Schizosaccharomyces pombe toa1 (Transcription initiation factor IIA large subunit) [Q9USU9]

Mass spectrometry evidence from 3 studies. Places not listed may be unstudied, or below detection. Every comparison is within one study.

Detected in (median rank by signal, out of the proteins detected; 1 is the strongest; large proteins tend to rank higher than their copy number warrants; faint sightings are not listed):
- cultured cells | #1300 of 2400 (1 study)

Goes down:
- phosphate starvation for 12 h vs phosphate-replete medium — culture medium of Schizosaccharomyces pombe cells grown in defined synthetic medium for 12 h — 1.9-fold (n=3)

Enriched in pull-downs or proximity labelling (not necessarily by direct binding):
- GFP-CENP-A (Cnp1) pull-down vs untagged control — anti-GFP pull-downs of MNase-solubilized chromatin from fission yeast cells — quantified only in GFP-CENP-A bait (n=4)